Title: Tyr-Ser

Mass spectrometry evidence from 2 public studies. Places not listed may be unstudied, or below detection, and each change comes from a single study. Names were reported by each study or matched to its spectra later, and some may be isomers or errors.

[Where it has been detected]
jejunum lumen (Homo sapiens) [1 study]
cecal contents (Mus musculus) [1 study]
cecal contents (Mus musculus with Eggerthella lenta) [1 study]
large intestine contents (Mus musculus) [1 study]
large intestine contents (Mus musculus with Eggerthella lenta) [1 study]
small intestine contents (Mus musculus) [1 study]
small intestine contents (Mus musculus with Eggerthella lenta) [1 study]